== CHLRE_06g280950v5 – Pyruvate kinase in Chlamydomonas reinhardtii ==

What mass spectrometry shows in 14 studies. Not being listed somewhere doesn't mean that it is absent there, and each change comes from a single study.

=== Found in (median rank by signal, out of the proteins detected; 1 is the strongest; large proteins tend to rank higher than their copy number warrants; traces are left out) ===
- cultured cells [rank 600 of 2600 (13 studies, middle half 530 to 870)]

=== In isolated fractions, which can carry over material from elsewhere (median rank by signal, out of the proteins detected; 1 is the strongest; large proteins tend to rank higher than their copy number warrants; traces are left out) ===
- cultured cells, membranes [rank 480 of 1800 (1 study)]

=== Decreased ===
- Chlamydomonas reinhardtii CC-4349 cells grown photoautotrophically; very low CO2 (24 h) vs high CO2, in wild type: 1.5× (n=6)